Proteins co-purifying with GFP-tagged HMGN5 versus GFP alone in human Flp-In cells

HMGN5 is a small high mobility group protein that binds nucleosomes and is proposed to loosen chromatin and help activate genes. Human Flp-In cells carrying a doxycycline-inducible GFP-tagged HMGN5 or GFP alone were induced for 8 hours. The cells were lysed with micrococcal nuclease, with or without Benzonase, to fragment chromatin, and the tagged protein was captured on anti-GFP beads. Proteins enriched with HMGN5-GFP over the GFP-only capture are candidate interaction partners.

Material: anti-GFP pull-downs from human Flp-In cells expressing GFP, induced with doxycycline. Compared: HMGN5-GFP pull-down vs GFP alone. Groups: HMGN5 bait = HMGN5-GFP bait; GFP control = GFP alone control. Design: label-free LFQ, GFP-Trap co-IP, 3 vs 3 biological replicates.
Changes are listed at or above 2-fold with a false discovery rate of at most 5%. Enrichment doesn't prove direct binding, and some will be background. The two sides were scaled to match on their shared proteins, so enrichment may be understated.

Of 456 proteins tested, 42 were enriched.

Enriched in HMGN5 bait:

| Gene | Accession | Fold change |
| --- | --- | --- |
| TEX10 | Q9NXF1 | 15× |
| WDR18 | Q9BV38 | 12× |
| SENP3 | Q9H4L4 | 10× |
| LAS1L | Q9Y4W2 | 9.2× |
| PELP1 | Q8IZL8 | 7.9× |
| RAI1 | Q7Z5J4 | 4.4× |
| MDC1 | Q14676 | 4.2× |
| RPL37 | P61927 | 3.1× |
| MACROH2A1 | O75367 | 2.9× |
| H2BC26 | Q8N257 | 2.8× |
| H2BC12/H2BC12L | O60814 | 2.7× |
| H1-4 | P10412 | 2.7× |
| RPS26/RPS26P11 | P62854 | 2.7× |
| H2AZ2/H2AZ1 | Q71UI9 | 2.5× |
| H1-2 | P16403 | 2.5× |
| H2AC14/H2AC12/H2AJ/… | Q99878 | 2.5× |
| DDX20 | Q9UHI6 | 2.4× |
| HP1BP3 | Q5SSJ5 | 2.4× |
| RALY | Q9UKM9 | 2.3× |
| PHF14 | O94880 | 2.3× |
| PBRM1 | Q86U86 | 2.3× |
| MSH6 | P52701 | 2.2× |
| NDUFA10 | O95299 | 2.2× |
| H2BC18/H2BC9/H2BC14 | Q5QNW6 | 2.2× |
| CDCA8 | Q53HL2 | 2.2× |
| RPL37A | P61513 | 2.2× |
| GLUD1 | P00367 | 2.2× |
| RPL10/RPL10L | P27635 | 2.1× |
| CCDC86 | Q9H6F5 | 2.1× |
| RPL10A | P62906 | 2.1× |
| RPL28 | P46779 | 2.1× |
| RPL19 | P84098 | 2.1× |
| BAZ1B | Q9UIG0 | 2.1× |
| RPLP0 | P05388 | 2× |
| RPL8 | P62917 | 2× |
| RPS24 | P62847 | 2× |
| RFC1 | P35251 | 2× |
| RPS6 | P62753 | 2× |
| RPL21 | P46778 | 2× |
| RPL7 | P18124 | 2× |
| RPL13A | P40429 | 2× |

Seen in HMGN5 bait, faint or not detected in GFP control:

| Symbol | Accession | Replicates detected |
| --- | --- | --- |
| NOL9 | Q5SY16 | 3/3 |

Besides the bait, the most enriched proteins form the PELP1–TEX10–WDR18–SENP3–LAS1L (rixosome) ribosome-biogenesis and SUMO-regulating complex, and NOL9, the kinase partner of LAS1L, was detected only with the bait. Core and linker histones, macroH2A.1 and H2A.Z also co-purify, in keeping with HMGN5 binding nucleosomes left after nuclease digestion. Some partners may be bridged by residual nucleosomes or RNA rather than bound directly.